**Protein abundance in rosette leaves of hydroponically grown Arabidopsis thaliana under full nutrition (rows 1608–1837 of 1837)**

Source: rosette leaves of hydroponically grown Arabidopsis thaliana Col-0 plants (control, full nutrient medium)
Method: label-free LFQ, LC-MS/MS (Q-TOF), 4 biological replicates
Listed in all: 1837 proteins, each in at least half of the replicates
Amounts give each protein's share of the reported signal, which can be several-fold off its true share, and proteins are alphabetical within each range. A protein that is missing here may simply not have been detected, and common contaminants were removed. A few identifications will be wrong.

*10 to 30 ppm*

| gene | description |
| --- | --- |
| ABCB28 | ABC transporter B family member 28 |
| ACBP4 | Acyl-CoA-binding domain-containing protein 4 |
| ACLB-2 | ATP-citrate synthase beta chain protein 2 |
| ACX1 | Peroxisomal acyl-coenzyme A oxidase 1 |
| ADNT1 | Mitochondrial adenine nucleotide transporter ADNT1 |
| AGLU1 | Maltase |
| AHP2 | Histidine-containing phosphotransfer protein 2 |
| AKHSDH2 | Bifunctional aspartokinase/homoserine dehydrogenase 2, chloroplastic |
| AKR4C8 | Aldo-keto reductase family 4 member C8 |
| ALAAT2 | Alanine aminotransferase 2, mitochondrial |
| ALS | Acetolactate synthase, chloroplastic |
| AP22.58 | Ternary complex factor MIP1 leucine-zipper protein |
| ARPN | Basic blue protein |
| At1g02150 | Pentatricopeptide repeat-containing protein At1g02150 |
| At1g02475 | Polyketide cyclase/dehydrase and lipid transport superfamily protein |
| At1g22410 | Phospho-2-dehydro-3-deoxyheptonate aldolase |
| At1g30630 | Coatomer subunit epsilon-1 |
| At1g33810 | Zinc finger/BTB domain protein |
| At1g35420 | Carboxymethylenebutenolidase homolog |
| At1g50380 | Prolyl endopeptidase |
| At1g50450 | At1g50450/F11F12_20 |
| At1g76140 | Prolyl endopeptidase |
| At2g34040 | Apoptosis inhibitory protein 5 (API5) |
| At2g45180 | At2g45180 |
| At3g07470 | AT3g07470/F21O3_18 |
| At3g15090 | AT3g15090/K15M2_24 |
| At3g16850 | Pectin lyase-like superfamily protein |
| At3g20790 | NAD(P)-binding Rossmann-fold superfamily protein |
| At3g23300/At4g14360/At1g04430 | Probable methyltransferase PMT1 |
| At3g57890 | TBCC domain-containing protein 1 |
| At3g62110 | AT3g62110 |
| At4g28740 | LOW PSII ACCUMULATION-like protein |
| At4g30310 | FGGY carbohydrate kinase domain-containing protein |
| At4g31480/At4g31490 | Coatomer subunit beta-1 |
| At4g35360 | At4g35360/F23E12_80 |
| At5g03660 | AT5g03660/F17C15_80 |
| At5g07340 | Calnexin homolog 2 |
| At5g08570 | Pyruvate kinase |
| At5g28830 | Calcium-binding EF hand family protein |
| At5g38830 | Cysteine--tRNA ligase 2, cytoplasmic |
| At5g58770 | Dehydrodolichyl diphosphate synthase 2 |
| At5g61510 | Probable quinone oxidoreductase |
| BETAB-AD | Beta-adaptin-like protein B |
| BGAL6 | Beta-galactosidase 6 |
| BGLC1 | Beta-D-glucan exohydrolase-like protein |
| CCR1 | Cinnamoyl-CoA reductase 1 |
| CLB | Calcium-dependent lipid-binding protein |
| CML12 | Calmodulin-like protein 12 |
| COX6A | Cytochrome c oxidase subunit 6a, mitochondrial |
| CPA | N-carbamoylputrescine amidase |
| CPN10-1 | 10 kDa chaperonin 1, chloroplastic |
| CPN60B3 | Chaperonin 60 subunit beta 3, chloroplastic |
| CRR6 | Protein CHLORORESPIRATORY REDUCTION 6, chloroplastic |
| CRRSP55 | Cysteine-rich repeat secretory protein 55 |
| CSN4 | COP9 signalosome complex subunit 4 |
| CXE5/CXE3/CXE4 | Probable carboxylesterase 5 |
| CXE7 | Probable carboxylesterase 7 |
| CYC1-2 | Cytochrome c1 2, heme protein, mitochondrial |
| CYP71B29/CYP71B28/CYP71B7/… | Cytochrome P450 71B29 |
| CYP83A1 | Cytochrome P450 83A1 |
| DAAT | D-amino-acid transaminase, chloroplastic |
| DIT2-1 | Dicarboxylate transporter 2.1, chloroplastic |
| DJA7 | Molecular chaperone Hsp40/DnaJ family protein |
| DMR6 | Protein DOWNY MILDEW RESISTANCE 6 |
| DPE1 | 4-alpha-glucanotransferase DPE1, chloroplastic/amyloplastic |
| DRP2A | Dynamin-2A |
| ECT2 | YTH domain-containing protein ECT2 |
| EIF(ISO)4E | Eukaryotic translation initiation factor isoform 4E |
| EIF6-2 | Eukaryotic translation initiation factor 6-2 |
| EMB2799 | NAD(P)-binding Rossmann-fold superfamily protein |
| EMB3004 | Bifunctional 3-dehydroquinate dehydratase/shikimate dehydrogenase, chloroplastic |
| EML | Embryogenesis-like protein |
| ENO1 | Enolase 1, chloroplastic |
| ENODL14 | Early nodulin-like protein 14 |
| F4P12_260 | Tetratricopeptide repeat (TPR)-like superfamily protein |
| FIP1 | GEM-like protein 1 |
| FKBP20-2 | Peptidyl-prolyl cis-trans isomerase FKBP20-2, chloroplastic |
| FSD3 | Superoxide dismutase [Fe] 3, chloroplastic |
| G6PD5 | Glucose-6-phosphate 1-dehydrogenase 5, cytoplasmic |
| GATA | Glutamyl-tRNA(Gln) amidotransferase subunit A, chloroplastic/mitochondrial |
| GER2/GER1 | Putative GDP-L-fucose synthase 2 |
| GLUTRBP | Glutamyl-tRNA reductase-binding protein, chloroplastic |
| GSTZ1/GSTZ2 | Glutathione S-transferase Z1 |
| HIR2 | Hypersensitive-induced response protein 2 |
| HP30-2 | Chloroplastic import inner membrane translocase subunit HP30-2 |
| HPCA1 | Leucine-rich repeat receptor protein kinase HPCA1 |
| HSP70-2/HSP70-18 | Heat shock 70 kDa protein 2 |
| IMPL1 | Phosphatase IMPL1, chloroplastic |
| ISPD | 2-C-methyl-D-erythritol 4-phosphate cytidylyltransferase, chloroplastic |
| KLCR1 | Protein KINESIN LIGHT CHAIN-RELATED 1 |
| LACS6 | Long chain acyl-CoA synthetase 6, peroxisomal |
| LTD | Protein LHCP TRANSLOCATION DEFECT |
| LTO1 | Thiol-disulfide oxidoreductase LTO1 |
| LTP6 | Non-specific lipid-transfer protein 6 |
| MAGO | Protein mago nashi homolog |
| MBL20.6 | At5g06180 |
| MCA23.20 | AT5g47860/MCA23_20 |
| MEE4/At2g33220 | NADH dehydrogenase [ubiquinone] 1 alpha subcomplex subunit 13-A |
| MIC60 | MICOS complex subunit MIC60, mitochondrial |
| MIRO1 | Mitochondrial Rho GTPase 1 |
| MKK2 | Mitogen-activated protein kinase kinase 2 |
| MORF8 | Multiple organellar RNA editing factor 8, chloroplastic/mitochondrial |
| MTN1 | 5'-methylthioadenosine nucleosidase |
| NAD7 | NADH dehydrogenase [ubiquinone] iron-sulfur protein 2 |
| ndhO | NAD(P)H-quinone oxidoreductase subunit O, chloroplastic |
| NFS2 | Cysteine desulfurase 1, chloroplastic |
| NOP56 | Nucleolar protein 56 |
| NRP1/NRP2 | NAP1-related protein 1 |
| NUDT14 | Nudix hydrolase 14, chloroplastic |
| NUDT3 | Nudix hydrolase 3 |
| PAD2 | Proteasome subunit alpha type-7-B |
| PAE11 | Pectin acetylesterase 11 |
| PBL12/PBL22/PBL25/… | Probable serine/threonine-protein kinase PBL12 |
| PCS1 | Glutathione gamma-glutamylcysteinyltransferase 1 |
| PDC2 | Pyruvate decarboxylase 2 |
| PDCD5 | Double-stranded DNA-binding family protein |
| PDX2 | Probable pyridoxal 5'-phosphate synthase subunit PDX2 |
| PFK1/PFK7/PFK3/… | ATP-dependent 6-phosphofructokinase 1 |
| PFK5 | ATP-dependent 6-phosphofructokinase 5, chloroplastic |
| PIP | Proline iminopeptidase |
| PMDH1 | Malate dehydrogenase 1, peroxisomal |
| PMI1 | Protein PLASTID MOVEMENT IMPAIRED 1 |
| PP2AA2 | Serine/threonine-protein phosphatase 2A 65 kDa regulatory subunit A beta isoform |
| PRP19B | Pre-mRNA-processing factor 19 homolog 2 |
| PSP | Phosphoserine phosphatase, chloroplastic |
| PUX8 | Plant UBX domain-containing protein 8 |
| PVA12 | Vesicle-associated protein 1-2 |
| PYD2 | Dihydropyrimidinase |
| PYR4 | Dihydroorotase, mitochondrial |
| RABC1 | Ras-related protein RABC1 |
| RABE1C/RABE1A/RABE1E | Ras-related protein RABE1c |
| RBP45A | Polyadenylate-binding protein RBP45A |
| RBP47A/RBP47C/RBP47C' | Polyadenylate-binding protein RBP47A |
| RBSK | Ribokinase |
| RD19C | Probable cysteine protease RD19C |
| RHM2/RHM3 | Trifunctional UDP-glucose 4,6-dehydratase/UDP-4-keto-6-deoxy-D-glucose 3,5-epimerase/UDP-4-keto-L-rhamnose-reductase RHM2 |
| RPN8A/RPN8B | 26S proteasome non-ATPase regulatory subunit 7 homolog A |
| RPN9A | 26S proteasome non-ATPase regulatory subunit 13 homolog A |
| RPN9B | 26S proteasome non-ATPase regulatory subunit 13 homolog B |
| RTNLB1 | Reticulon-like protein B1 |
| RZ1C | Glycine-rich RNA-binding protein RZ1C |
| SAG13 | Senescence-associated protein 13 |
| SBE2.1 | 1,4-alpha-glucan-branching enzyme 2-1, chloroplastic/amyloplastic |
| SCPL46 | Serine carboxypeptidase-like 46 |
| SCS | Calcium-binding EF-hand family protein |
| SMT2 | 24-methylenesterol C-methyltransferase 2 |
| SPP | Stromal processing peptidase, chloroplastic |
| SPS2 | Solanesyl diphosphate synthase 2, chloroplastic |
| SRK2B/SRK2A | Serine/threonine-protein kinase SRK2B |
| STL2P | SEC12-like protein 2 |
| SYP71 | Syntaxin-71 |
| T18N14.110 | Pulmonary surfactant-associated protein B |
| T22K7_10 | Nicalin |
| T23J7.130 | Aldose 1-epimerase |
| TIF3C1 | Eukaryotic translation initiation factor 3 subunit C |
| TIP1-1 | Aquaporin TIP1-1 |
| TIP2-1 | Aquaporin TIP2-1 |
| TMN1 | Transmembrane 9 superfamily member 1 |
| TMN12 | Transmembrane 9 superfamily member 12 |
| TMN2/TMN3 | Transmembrane 9 superfamily member 2 |
| TOM20-2 | Mitochondrial import receptor subunit TOM20-2 |
| TUBB9 | Tubulin beta-9 chain |
| TWN2 | Valine--tRNA ligase, mitochondrial 1 |
| UBC2/UBC1 | Ubiquitin-conjugating enzyme E2 2 |
| UGT72B1 | UDP-glycosyltransferase 72B1 |
| UREG | Urease accessory protein G |
| VTI11 | Vesicle transport v-SNARE 11 |
| WAK1/WAK4/WAK3 | Wall-associated receptor kinase 1 |
| WLIM1 | LIM domain-containing protein WLIM1 |

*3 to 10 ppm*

| gene | name |
| --- | --- |
| ABC1K1 | Protein ACTIVITY OF BC1 COMPLEX KINASE 1, chloroplastic |
| AL3 | PHD finger protein ALFIN-LIKE 3 |
| ARD4 | Acireductone dioxygenase 4 |
| At1g29370 | RNA polymerase II degradation factor-like protein (DUF1296) |
| At2g22230 | 3-hydroxyacyl-[acyl-carrier-protein] dehydratase |
| At2g35440 | Catalytic/ hydrolase |
| At2g37690 | phosphoribosylaminoimidazole carboxylase |
| At3g15980 | Coatomer subunit beta'-3 |
| At3g17770 | At3g17770 |
| At3g59020 | Importin beta-like SAD2 homolog |
| At4g22485 | Bifunctional inhibitor/lipid-transfer protein/seed storage 2S albumin superfamily protein |
| At4g29680 | Alkaline-phosphatase-like family protein |
| At4g33760 | Aspartate--tRNA ligase, chloroplastic/mitochondrial |
| At5g01750 | Protein LURP-one-related 15 |
| At5g08100 | Isoaspartyl peptidase/L-asparaginase 1 |
| At5g12950 | Proline-tRNA ligase (DUF1680) |
| At5g17580 | BTB/POZ domain-containing protein At5g17580 |
| At5g20060 | Alpha/beta-Hydrolases superfamily protein |
| At5g59250 | D-xylose-proton symporter-like 3, chloroplastic |
| B''GAMMA/B''BETA | Probable serine/threonine protein phosphatase 2A regulatory subunit B''gamma |
| CAD1 | Probable cinnamyl alcohol dehydrogenase 1 |
| CFIS2 | Pre-mRNA cleavage factor Im 25 kDa subunit 2 |
| CHI | Endochitinase CHI |
| CRK8 | Cysteine-rich receptor-like protein kinase 8 |
| CSP4 | Cold shock domain-containing protein 4 |
| DAP1 | AT5g60160/f15l12_20 |
| DJ1B | Protein DJ-1 homolog B |
| EGC2 | EG45-like domain containing protein 2 |
| ERD7 | Protein EARLY-RESPONSIVE TO DEHYDRATION 7, chloroplastic |
| GGH2 | Gamma-glutamyl hydrolase 2 |
| GLPK | Glycerol kinase |
| GLX2-4 | Probable hydroxyacylglutathione hydrolase 2, chloroplastic |
| GRXC1 | Glutaredoxin-C1 |
| HISN3 | 1-(5-phosphoribosyl)-5-[(5-phosphoribosylamino)methylideneamino] imidazole-4-carboxamide isomerase HISN3, chloroplastic |
| HISN6B/HISN6A | Histidinol-phosphate aminotransferase 2, chloroplastic |
| HMGS | Hydroxymethylglutaryl-CoA synthase |
| HSP90-1 | Heat shock protein 90-1 |
| MDN11.10 | 2-oxoglutarate (2OG) and Fe(II)-dependent oxygenase superfamily protein |
| MES3/MES4 | Methylesterase 3 |
| MPK6 | Mitogen-activated protein kinase 6 |
| MSI4 | WD-40 repeat-containing protein MSI4 |
| NCA1 | Protein NCA1 |
| NDB2 | External alternative NAD(P)H-ubiquinone oxidoreductase B2, mitochondrial |
| OVA1 | Methionine--tRNA ligase, chloroplastic/mitochondrial |
| PLC2 | Phosphoinositide phospholipase C 2 |
| PLP2 | Patatin-like protein 2 |
| PMRT15 | Protein arginine N-methyltransferase 1.5 |
| PSAH1 | Photosystem I reaction center subunit VI-1, chloroplastic |
| PSBP2 | Putative oxygen-evolving enhancer protein 2-2 |
| PXN | Peroxisomal nicotinamide adenine dinucleotide carrier |
| RABA1A | Ras-related protein RABA1a |
| RD19A | Cysteine protease RD19A |
| RD21B | Probable cysteine protease RD21B |
| SSL9 | Protein STRICTOSIDINE SYNTHASE-LIKE 9 |
| T7O23.14 | Aminoacylase-1 |
| VLN3 | Villin-3 |
| Y3IP1 | Ycf3-interacting protein 1, chloroplastic |

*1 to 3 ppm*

| gene | description |
| --- | --- |
| ACC1 | Acetyl-CoA carboxylase 1 |
| CWLP | Cell wall-plasma membrane linker protein |
| GASA1 | Gibberellin-regulated protein 1 |
| PVA11 | Vesicle-associated protein 1-1 |